# Centrosomal protein of 135 kDa (Cep135), Mus musculus

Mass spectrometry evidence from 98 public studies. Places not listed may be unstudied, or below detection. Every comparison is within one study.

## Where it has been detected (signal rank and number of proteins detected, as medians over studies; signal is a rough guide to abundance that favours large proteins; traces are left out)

alveolar type 2 cells  no. 290 of 3700 (1 study)
reticulocytes  no. 760 of 2500 (1 study)
glomeruli  no. 1600 of 9700 (1 study)
mesangial cells  no. 1100 of 3500 (1 study)
glomerular endothelial cells  no. 1200 of 4000 (1 study)
naive CD4+ T cells  no. 1400 of 4200 (2 studies, 1200 to 1500)
CD4+ T cells  no. 1900 of 7100 (3 studies, 690 to 4100)
forebrain  no. 2200 of 7600 (1 study)
activated CD4+ T cells  no. 1800 of 4600 (2 studies, 1800 to 1900)
kidney glomerulus  no. 2500 of 8800 (1 study)
spleen B cells  no. 2200 of 5900 (2 studies, 1400 to 3000)
microglia  no. 2300 of 6100 (8 studies, middle half 2200 to 2600)
T cells  no. 2200 of 5100 (2 studies, 2000 to 2300)
B cells  no. 2500 of 6000 (3 studies, 2000 to 2500)
fetal liver HSPCs  no. 2000 of 3800 (1 study)
lung  no. 2300 of 5000 (9 studies, middle half 2100 to 2400)
naive CD8+ T cells  no. 2200 of 4700 (2 studies, 2000 to 2500)
blood myeloid cells  no. 2600 of 6000 (1 study)
peritoneal mast cells  no. 2400 of 4700 (1 study)
Th17 cells  no. 2800 of 6000 (1 study)
spleen  no. 3300 of 8300 (3 studies, 1400 to 5600)
peritoneal exudate cells  no. 2500 of 4700 (1 study)
induced regulatory T cells  no. 2200 of 3800 (1 study)
activated B cells  no. 3300 of 7800 (2 studies, 2700 to 3800)
podocytes  no. 2200 of 3500 (1 study)
retina  no. 2100 of 3000 (3 studies, 1000 to 2600)
cortical GFP-negative cells  no. 2400 of 3900 (2 studies, 2100 to 2700)
blood progenitor cells  no. 3500 of 8300 (1 study)
bone marrow neutrophils  no. 2300 of 3400 (1 study)
liver-recruited macrophages  no. 2700 of 4600 (1 study)
femur  no. 3200 of 6200 (1 study)
spermatocytes  no. 3400 of 7000 (1 study)
pelvis  no. 3200 of 6100 (1 study)
embryonic stem cells  no. 2900 of 4800 (3 studies, 2600 to 5000)
liver  no. 3900 of 8600 (3 studies, 3600 to 5400)
striatum  no. 3800 of 7800 (3 studies, 1800 to 5500)
forearm bone  no. 3500 of 6400 (1 study)
round spermatids  no. 3600 of 7000 (1 study)
embryonic fibroblasts  no. 4000 of 8400 (2 studies, 3400 to 4700)
spinal cord macrophages  no. 4100 of 8400 (1 study)
natural killer cells  no. 3100 of 4600 (1 study)
calvaria  no. 3100 of 4600 (1 study)
glomerulus  no. 4000 of 7400 (2 studies, 3600 to 4400)
kidney  no. 4900 of 11000 (1 study)
CD8+ T cells  no. 4100 of 6900 (4 studies, 2900 to 4300)
lymph node T cells  no. 4100 of 7000 (1 study)
astrocytes  no. 4100 of 6800 (2 studies, 3900 to 4300)
spermatogonia  no. 4400 of 7300 (1 study)
B16-F10 cells  no. 4400 of 7400 (1 study)
neural retina  no. 4100 of 6200 (2 studies, 3700 to 4600)
bone marrow-derived macrophages  no. 4700 of 8000 (2 studies, 4000 to 5300)
brain  no. 5100 of 9400 (3 studies, 4500 to 5800)
Th2 cells  no. 4600 of 7200 (2 studies, 4400 to 4700)
peritoneal macrophages  no. 4600 of 6800 (1 study)
pluripotent stem cells  no. 4700 of 7000 (1 study)
posterior presomitic mesoderm  no. 5000 of 7800 (1 study)
anterior presomitic mesoderm  no. 5000 of 7500 (1 study)
somites  no. 5100 of 7500 (1 study)
testis  no. 5800 of 9600 (2 studies, 5700 to 6000)
thalamus  no. 5900 of 8800 (1 study)
hepatoma cells  no. 6000 of 8600 (1 study)

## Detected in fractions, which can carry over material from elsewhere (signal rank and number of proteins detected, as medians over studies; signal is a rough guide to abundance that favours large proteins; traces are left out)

embryonic stem cells, chromatin  no. 1700 of 7900 (1 study)
striatum, synaptosomes  no. 1900 of 7800 (1 study)

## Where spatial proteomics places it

mitochondrion (UniProt gives cytoplasm and cytoskeleton)  cortical neurons, primary neurons

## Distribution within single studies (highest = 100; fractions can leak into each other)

mesangial cells 100, glomerular endothelial cells 89, podocytes 24
microglia 100, cultured microglia 6, BV-2 cells 1
septum 100, striatum 66, hippocampus 65, tectum 61, down to frontal cortex 39

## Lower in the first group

primary B cells from mouse lymph nodes, activated in culture; LPS + IL-4 stimulation vs naive: 3.3× (n=3)
primary B cells from mouse lymph nodes; activated vs naive: 2.2× (n=3)
CD19+ B cells sorted from lymph nodes of adult C57BL/6 mice; LPS and IL-4 (24 h) vs naive: 4.8× (n=3)
B cells purified from lymph nodes of adult C57BL/6 mice; anti-CD40 (40 h) vs naive: 3.3× (n=3)
B cells purified from lymph nodes of adult C57BL/6 mice; anti-CD40 + IL-4 (40 h) vs naive: 13× (n=3)
B cells purified from lymph nodes of adult C57BL/6 mice; anti-IgM (40 h) vs naive: 9.8× (n=3)
B cells purified from lymph nodes of adult C57BL/6 mice; anti-IgM + anti-CD40 (40 h) vs naive: 14× (n=3); this study has 2 more such comparisons
CD8+ T cells from wild-type mice; CD3/CD28 stimulation for 48 h vs not stimulated, Foxk1 knockout: 3.5× (n=4)
decellularized extracellular matrix of colon from mice; DSS colitis day 10 vs healthy: 1.6× (n=5)
EpCAM+ colonic epithelial cells sorted from distal colon of C57BL/6 mice; C. rodentium-attached vs non-attached cells, wild-type infection at 6 dpi: 1.4× (n=3)
cultured primary mouse mast cells; IgE and IL-33 vs untreated: 1.6× (n=4)
cultured primary mouse mast cells; IL-4 and IL-33 vs untreated: 2.2× (n=4)
cultured primary mouse mast cells; IgE, IL-4 and IL-33 vs untreated: 1.9× (n=4)
CD11b-positive microglia isolated from cerebrum of mice; APP NL-G-F knock-in vs wild type, 12 months old: 2.3× (n=3)
oocyte-like cells (mini-oocytes) induced in culture from mouse embryonic stem cells vs fully grown oocytes collected from ovaries of mice; 4F mini-oocytes (day 21) vs in vivo fully grown oocytes: 1.7× (n=3)
sorted male germ cells from mouse testis; round spermatids vs late diplotene spermatocytes: 1.8× (n=3)

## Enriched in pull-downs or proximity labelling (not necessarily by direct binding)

biotinylated proteins captured from hippocampal CA1 pyramidal neurons of mice; PSD95 intrabody-TurboID vs control TurboID, wild-type mice, 1 month: 2.9× (n=4)
biotinylated proteins captured from hippocampal CA1 of mice; PSD95-TurboID in stratum oriens vs control TurboID: 2.9× (n=4)
biotinylated proteins captured from hippocampal CA1 of mice; PSD95-TurboID in stratum radiatum vs control TurboID: 3.2× (n=4)
biotinylated proteins captured from hippocampal CA1 pyramidal neurons of mice; PSD95 intrabody-TurboID vs control TurboID: 2.6× (n=4)
biotinylated proteins captured from hippocampal CA1 pyramidal neurons of mice; Homer1 intrabody-TurboID vs control TurboID: 9× (n=4)

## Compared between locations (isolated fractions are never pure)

Mus musculus; GFP-positive interneurons vs GFP-negative cells, both from sham mice: 2.5× higher (n=6)
Mus musculus nuclear extract; lung vs liver, ZT10: 7.4× higher (n=3)
Mus musculus; podocytes vs endothelial cells: 3.9× lower (n=5)
Mus musculus; outer nuclear layer vs photoreceptor segments, in control mice: 23× lower (n=6)

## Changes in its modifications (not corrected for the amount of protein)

S1122 phosphorylation (Q6P5D4): Erk1-knockout, Erk2-null mouse embryonic stem cells expressing analogue-sensitive Erk2 Q103A and inducible cRAF-ErT2; 4OHT induction of cRAF-ErT2 (2 h) vs non-induced, both with DMSO: 1.8× higher (n=3)
S1122 phosphorylation (Q6P5D4): Erk1-knockout, Erk2-null mouse embryonic stem cells expressing analogue-sensitive Erk2 Q103A and inducible cRAF-ErT2; 1-NM-PP1 vs DMSO pretreatment, both with 4OHT induction: 1.6× lower (n=3)
S1130 phosphorylation (Q6P5D4): mouse 3T3-L1 adipocytes differentiated in culture; dexamethasone vs untreated, both unstimulated: 1.7× higher (n=4)
S1130 phosphorylation (Q6P5D4): mouse Ba/F3 pro-B cells expressing JAK2; ruxolitinib and EPO vs EPO alone, wild-type JAK2: 1.6× lower (n=4)
T1134 phosphorylation (Q6P5D4): mouse 3T3-L1 adipocytes differentiated in culture; insulin (100 nM, 10 min) vs no insulin, in control cells: quantified only in control insulin (n=6)
T1134 phosphorylation (Q6P5D4): Erk1-knockout, Erk2-null mouse embryonic stem cells expressing analogue-sensitive Erk2 Q103A and inducible cRAF-ErT2; 4OHT induction of cRAF-ErT2 (2 h) vs non-induced, both with DMSO: 2.1× higher (n=3)
T1134 phosphorylation (Q6P5D4): Erk1-knockout, Erk2-null mouse embryonic stem cells expressing analogue-sensitive Erk2 Q103A and inducible cRAF-ErT2; 1-NM-PP1 vs DMSO pretreatment, both with 4OHT induction: 1.8× lower (n=3)
T637 phosphorylation (Q6P5D4): mouse 3T3-L1 adipocytes differentiated in culture; chronic insulin vs untreated, both insulin-stimulated: 1.6× higher (n=4)
T637 phosphorylation (Q6P5D4): mouse 3T3-L1 adipocytes differentiated in culture; dexamethasone vs untreated, both insulin-stimulated: 1.7× higher (n=4)
T637 phosphorylation (Q6P5D4): mouse 3T3-L1 adipocytes differentiated in culture; dexamethasone vs untreated, both unstimulated: 2.4× higher (n=4)
T637 phosphorylation (Q6P5D4): mouse 3T3-L1 adipocytes differentiated in culture; TNF vs untreated, both unstimulated: 1.9× higher (n=4)